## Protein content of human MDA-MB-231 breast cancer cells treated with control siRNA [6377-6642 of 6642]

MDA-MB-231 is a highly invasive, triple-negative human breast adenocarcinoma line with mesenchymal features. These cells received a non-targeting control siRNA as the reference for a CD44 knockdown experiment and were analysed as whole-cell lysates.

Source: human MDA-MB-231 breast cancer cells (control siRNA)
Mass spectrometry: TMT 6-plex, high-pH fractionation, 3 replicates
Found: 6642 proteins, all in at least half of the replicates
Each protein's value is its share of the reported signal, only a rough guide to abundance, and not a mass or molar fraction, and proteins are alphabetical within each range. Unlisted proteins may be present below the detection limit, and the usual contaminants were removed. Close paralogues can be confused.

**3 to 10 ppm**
ABCB8 (Mitochondrial potassium channel ATP-binding subunit)
ACTG1 (Actin, cytoplasmic 2, N-terminally processed)
ATP9B (Probable phospholipid-transporting ATPase IIB)
B4GALT5 (Beta-1,4-galactosyltransferase 5)
BICD1 (Protein bicaudal D homolog 1)
CABIN1 (Calcineurin-binding protein cabin-1)
CASP10 (Caspase-10)
CDK11A (Cyclin-dependent kinase 11A)
CENPP (Centromere protein P)
CENPT (Centromere protein T)
CEP120 (Centrosomal protein of 120 kDa)
CLU (Clusterin)
CNST (Consortin)
COQ3 (Ubiquinone biosynthesis O-methyltransferase, mitochondrial)
DGCR8 (Microprocessor complex subunit DGCR8)
EFNB2 (Ephrin-B2)
EPPK1 (Epiplakin)
FAM169A (Soluble lamin-associated protein of 75 kDa)
HDAC9 (Histone deacetylase 9)
HOOK2 (Protein Hook homolog 2)
HSPBAP1 (HSPB1-associated protein 1)
KAT5 (Histone acetyltransferase KAT5)
KBTBD4 (Kelch repeat and BTB domain-containing protein 4)
KPTN (KICSTOR complex protein kaptin)
L3HYPDH (Trans-3-hydroxy-L-proline dehydratase)
LMTK2 (Serine/threonine-protein kinase LMTK2)
LRRC8D (Volume-regulated anion channel subunit LRRC8D)
MAN1A2 (Mannosyl-oligosaccharide 1,2-alpha-mannosidase IB)
MAN2C1 (Alpha-mannosidase 2C1)
MAP2K7 (Dual specificity mitogen-activated protein kinase kinase 7)
METTL15 (12S rRNA N(4)-cytidine methyltransferase METTL15)
MYC (Myc proto-oncogene protein)
NARF (Nuclear prelamin A recognition factor)
NCOA4 (Nuclear receptor coactivator 4)
NEK1 (Serine/threonine-protein kinase Nek1)
NR2F6 (Nuclear receptor subfamily 2 group F member 6)
NRDE2 (Nuclear exosome regulator NRDE2)
ORC6 (Origin recognition complex subunit 6)
PCBP4 (Poly(rC)-binding protein 4)
PDP2 ([Pyruvate dehydrogenase [acetyl-transferring]]-phosphatase 2, mitochondrial)
PPARD (Peroxisome proliferator-activated receptor delta)
PPP2R2D (Serine/threonine-protein phosphatase 2A 55 kDa regulatory subunit B delta isoform)
PPP3CC (Serine/threonine-protein phosphatase 2B catalytic subunit gamma isoform)
PTCD2 (Pentatricopeptide repeat-containing protein 2, mitochondrial)
RFXAP (Regulatory factor X-associated protein)
RUSC2 (AP-4 complex accessory subunit RUSC2)
SBNO2 (Protein strawberry notch homolog 2)
SDHAF4 (Succinate dehydrogenase assembly factor 4, mitochondrial)
SLC25A46 (Mitochondrial outer membrane protein SLC25A46)
SLC38A2 (Sodium-coupled neutral amino acid symporter 2)
SLC6A9 (Sodium- and chloride-dependent glycine transporter 1)
SPTBN4 (Non-erythrocytic beta-spectrin 4)
TMEM120A (Transmembrane protein 120A)
TPD52L1 (Tumor protein D53)
TRAF3IP1 (TRAF3-interacting protein 1)
TRIM16L (Tripartite motif-containing protein 16-like protein)
TTC39C (Tetratricopeptide repeat protein 39C)
ZNF395 (Zinc finger protein 395)

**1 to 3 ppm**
ACSS3 (Acyl-CoA synthetase short-chain family member 3, mitochondrial)
ACTA1 (Actin, alpha skeletal muscle)
ADCY9 (Adenylate cyclase type 9)
AFDN (Afadin)
AKR1B15 (Aldo-keto reductase family 1 member B15)
AKT3 (RAC-gamma serine/threonine-protein kinase)
ALKBH2 (DNA oxidative demethylase ALKBH2)
ANKH (Mineralization regulator ANKH)
ANTXR1 (Anthrax toxin receptor 1)
APC (Adenomatous polyposis coli protein)
ARHGAP31 (Rho GTPase-activating protein 31)
ARHGEF4 (Rho guanine nucleotide exchange factor 4)
ARID1B (AT-rich interactive domain-containing protein 1B)
ARL14EP (ARL14 effector protein)
ARL5A (ADP-ribosylation factor-like protein 5A)
ATF6 (Cyclic AMP-dependent transcription factor ATF-6 alpha)
ATG4C (Cysteine protease ATG4C)
ATP1A3 (Sodium/potassium-transporting ATPase subunit alpha-3)
ATP2A1 (Sarcoplasmic/endoplasmic reticulum calcium ATPase 1)
ATP5B (ATP synthase subunit beta, mitochondrial)
BANP (Protein BANP)
BEND7 (BEN domain-containing protein 7)
BICC1 (Protein bicaudal C homolog 1)
BLOC1S5 (Biogenesis of lysosome-related organelles complex 1 subunit 5)
C6orf132 (Uncharacterized protein C6orf132)
CADPS2 (Calcium-dependent secretion activator 2)
CBLB (E3 ubiquitin-protein ligase CBL-B)
CCDC174 (Coiled-coil domain-containing protein 174)
CCDC8 (Coiled-coil domain-containing protein 8)
CCDC82 (Coiled-coil domain-containing protein 82)
CEBPD (CCAAT/enhancer-binding protein delta)
CENPO (Centromere protein O)
CEP20 (Centrosomal protein 20)
CHMP4A (Charged multivesicular body protein 4a)
CHMP4C (Charged multivesicular body protein 4c)
CIZ1 (Cip1-interacting zinc finger protein)
CLCN5 (H(+)/Cl(-) exchange transporter 5)
CPEB2 (Cytoplasmic polyadenylation element-binding protein 2)
CRYL1 (Lambda-crystallin homolog)
CUEDC2 (CUE domain-containing protein 2)
CYTH2 (Cytohesin-2)
DECR2 (Peroxisomal 2,4-dienoyl-CoA reductase [(3E)-enoyl-CoA-producing])
DGKQ (Diacylglycerol kinase theta)
DLG3 (Discs, large homolog 3 (Neuroendocrine-dlg, Drosophila), isoform CRA_b)
DMD (Dystrophin)
DOK1 (Docking protein 1)
DPY19L3 (Protein C-mannosyl-transferase DPY19L3)
DSCC1 (Sister chromatid cohesion protein DCC1)
E2F4 (Transcription factor E2F4)
ELL2 (RNA polymerase II elongation factor ELL2)
EMC9 (ER membrane protein complex subunit 9)
ERICH1 (Glutamate-rich protein 1)
FAM234A (Protein FAM234A)
FASTK (Fas-activated serine/threonine kinase)
FBXL20 (F-box and leucine-rich repeat protein 20, isoform CRA_a)
FBXO28 (F-box only protein 28)
FKTN (Ribitol-5-phosphate transferase FKTN)
FLVCR1 (Choline/ethanolamine transporter FLVCR1)
FOXJ2 (Forkhead box protein J2)
FOXP4 (Forkhead box protein P4)
GBP3 (Guanylate-binding protein 3)
GDPD1 (Lysophospholipase D GDPD1)
GGA3 (ADP-ribosylation factor-binding protein GGA3)
GLMP (Glycosylated lysosomal membrane protein)
GNA12 (Guanine nucleotide-binding protein subunit alpha-12)
GORASP1 (Golgi reassembly-stacking protein 1)
GPN2 (GPN-loop GTPase 2)
H0YIZ8 (Retinol dehydrogenase 11)
HPS5 (BLOC-2 complex member HPS5)
HSP90AA2P (Heat shock protein HSP 90-alpha A2)
HSPA6 (Heat shock 70 kDa protein 6)
ICE1 (Little elongation complex subunit 1)
IFT57 (Intraflagellar transport protein 57 homolog)
IFT70A (Intraflagellar transport protein 70A)
ILRUN (Protein ILRUN)
KANSL2 (KAT8 regulatory NSL complex subunit 2)
KCNAB1 (Voltage-gated potassium channel subunit beta-1)
KCNAB2 (Voltage-gated potassium channel subunit beta-2)
KDM4A (Lysine-specific demethylase 4A)
KIF2B (Kinesin-like protein KIF2B)
KLHL29 (Kelch-like protein 29)
LARP1B (La-related protein 1B)
LARP6 (La-related protein 6)
LIMK2 (LIM domain kinase 2)
LMBRD2 (G-protein coupled receptor-associated protein LMBRD2)
LRRC8C (Volume-regulated anion channel subunit LRRC8C)
LRRK1 (Leucine-rich repeat serine/threonine-protein kinase 1)
LYRM1 (LYR motif-containing protein 1)
MAFK (Transcription factor MafK)
MAP1LC3A (Microtubule-associated protein 1 light chain 3 alpha)
MAST1 (Microtubule-associated serine/threonine-protein kinase 1)
MBNL2 (Muscleblind-like protein 2)
MCC (Colorectal mutant cancer protein)
MED25 (Mediator of RNA polymerase II transcription subunit 25)
MFSD1 (Lysosomal dipeptide transporter MFSD1)
MLX (Max-like protein X)
MRPL32 (Large ribosomal subunit protein bL32m)
MTERF4 (Transcription termination factor 4, mitochondrial)
MTHFSD (Methenyltetrahydrofolate synthase domain-containing protein)
MYH11 (Myosin heavy chain 11 smooth muscle isoform)
NAA80 (N-alpha-acetyltransferase 80)
NDEL1 (Nuclear distribution protein nudE-like 1)
NKAPL (NKAP-like protein)
NOB1 (RNA-binding protein NOB1)
NPRL3 (GATOR1 complex protein NPRL3)
PAGR1 (PAXIP1-associated glutamate-rich protein 1)
PAPOLG (Poly(A) polymerase gamma)
PCBP3 (Poly(rC)-binding protein 3)
PDGFRB (Platelet-derived growth factor receptor beta)
PEDS1 (Plasmanylethanolamine desaturase 1)
PHC3 (Polyhomeotic-like protein 3)
PIGA (Phosphatidylinositol N-acetylglucosaminyltransferase subunit A)
PLD2 (Phospholipase D2)
PNISR (Arginine/serine-rich protein PNISR)
PPIAL4G (Peptidyl-prolyl cis-trans isomerase A-like 4G)
PPL (Periplakin)
PPP1R12B (Protein phosphatase 1 regulatory subunit 12B)
PRKAR1B (cAMP-dependent protein kinase type I-beta regulatory subunit)
PRKX (cAMP-dependent protein kinase catalytic subunit PRKX)
PTP4A1 (Protein tyrosine phosphatase type IVA 1)
PTPN13 (Tyrosine-protein phosphatase non-receptor type 13)
PTPN6 (Tyrosine-protein phosphatase non-receptor type 6)
R3HCC1L (Coiled-coil domain-containing protein R3HCC1L)
RAB19 (Ras-related protein Rab-19)
RAB3IP (Rab-3A-interacting protein)
RANBP10 (Ran-binding protein 10)
RAP2A (Ras-related protein Rap-2a)
RBM41 (RNA-binding protein 41)
RLF (Zinc finger protein Rlf)
SCNM1 (Sodium channel modifier 1)
SDF2L1 (Stromal cell-derived factor 2-like protein 1)
SGO2 (Shugoshin 2)
SKIL (Ski-like protein)
SLC12A6 (Solute carrier family 12 member 6)
SLC1A4 (Neutral amino acid transporter A)
SLC20A2 (Sodium-dependent phosphate transporter 2)
SLC23A2 (Solute carrier family 23 member 2)
SNTA1 (Alpha-1-syntrophin)
STC1 (Stanniocalcin-1)
STN1 (CST complex subunit STN1)
SUMF1 (Formylglycine-generating enzyme)
TADA3 (Transcriptional adapter 3)
TAF1 (Transcription initiation factor TFIID subunit 1)
TAF10 (Transcription initiation factor TFIID subunit 10)
TATDN2 (3'-5' RNA nuclease TATDN2)
TBC1D20 (TBC1 domain family member 20)
TBL1X (F-box-like/WD repeat-containing protein TBL1X)
TCEA2 (Transcription elongation factor A protein 2)
TCF25 (Ribosome quality control complex subunit TCF25)
TCTN3 (Tectonic-3)
TECPR1 (Tectonin beta-propeller repeat-containing protein 1)
TGFB1 (Transforming growth factor beta-1 proprotein)
TGS1 (Trimethylguanosine synthase)
TLR2 (Toll-like receptor 2)
TMCC1 (Transmembrane and coiled-coil domains protein 1)
TMED3 (Transmembrane emp24 domain-containing protein 3)
TMEM49 (Transmembrane protein 49, isoform CRA_b)
TNRC18 (Trinucleotide repeat-containing gene 18 protein)
TRAK1 (Trafficking kinesin-binding protein 1)
TXNRD3 (Thioredoxin reductase 3)
TYW1 (S-adenosyl-L-methionine-dependent tRNA 4-demethylwyosine synthase TYW1)
UBE2B (Ubiquitin-conjugating enzyme E2 B)
UBE2G1 (Ubiquitin-conjugating enzyme E2 G1)
UBXN8 (UBX domain-containing protein 8)
USP40 (Ubiquitin carboxyl-terminal hydrolase 40)
VEZF1 (Vascular endothelial zinc finger 1)
VPS13D (Intermembrane lipid transfer protein VPS13D)
WASF3 (Actin-binding protein WASF3)
WASHC2C (WASH complex subunit 2C)
WBP4 (WW domain-binding protein 4)
WNK3 (Serine/threonine-protein kinase WNK3)
WRN (Bifunctional 3'-5' exonuclease/ATP-dependent helicase WRN)
ZBTB4 (Zinc finger and BTB domain-containing protein 4)
ZBTB40 (Zinc finger and BTB domain-containing protein 40)
ZBTB43 (Zinc finger and BTB domain-containing protein 43)
ZC3H12A (Endoribonuclease ZC3H12A)
ZFYVE9 (Zinc finger FYVE domain-containing protein 9)
ZNF324 (Zinc finger protein 324A)
ZNF414 (Zinc finger protein 414)
ZNF516 (Zinc finger protein 516)
ZNF579 (Zinc finger protein 579)
ZZZ3 (ZZ-type zinc finger-containing protein 3)

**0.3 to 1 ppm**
ACSL6 (Long-chain-fatty-acid--CoA ligase 6)
ANKS6 (Ankyrin repeat and SAM domain-containing protein 6)
AP5S1 (AP-5 complex subunit sigma-1)
ASAP2 (Arf-GAP with SH3 domain, ANK repeat and PH domain-containing protein 2)
BLTP1 (Bridge-like lipid transfer protein family member 1)
CADM4 (Cell adhesion molecule 4)
CDKL5 (Cyclin-dependent kinase-like 5)
CLCN2 (Chloride channel protein 2)
ESRP1 (Epithelial splicing regulatory protein 1)
FAM234B (Protein FAM234B)
FHIP2B (FHF complex subunit HOOK-interacting protein 2B)
GFER (FAD-linked sulfhydryl oxidase ALR)
HSD17B8 ((3R)-3-hydroxyacyl-CoA dehydrogenase)
ID1 (DNA-binding protein inhibitor ID-1)
MARK1 (Serine/threonine-protein kinase MARK1)
MYH8 (Myosin-8)
RAB11A (Ras-related protein Rab-11A)
RAB3A (Ras-related protein Rab-3A)
RNF146 (E3 ubiquitin-protein ligase RNF146)
RRAGD (Ras-related GTP-binding protein D)
SCAI (Protein SCAI)
SLC30A5 (Proton-coupled zinc antiporter SLC30A5)
TBC1D9 (TBC1 domain family member 9)
TIAM1 (Rho guanine nucleotide exchange factor TIAM1)
ZNF717 (Zinc finger protein 717)

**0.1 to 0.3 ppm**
PCGF2 (Polycomb group RING finger protein 2)